**Ferrochelatase (hemH), Pseudomonas putida [Q88PV4]**

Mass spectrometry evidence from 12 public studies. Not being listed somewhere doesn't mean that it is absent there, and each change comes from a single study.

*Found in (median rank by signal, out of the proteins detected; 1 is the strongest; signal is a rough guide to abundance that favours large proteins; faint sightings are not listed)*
cultured cells  no. 1200 of 2000 (12 studies, middle half 1000 to 1200)

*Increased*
1 g/L isoprenol vs glucose — Pseudomonas putida KT2440 wild-type cells carrying plasmid pTE518 — 2.4-fold (n=2)
2 g/L isoprenol vs glucose — Pseudomonas putida KT2440 wild-type cells carrying plasmid pTE518 — 2.5-fold (n=2)

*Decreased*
gacA deletion vs parent strain — engineered Pseudomonas putida KT2440 strain 2162 cells — 2.3-fold (n=4)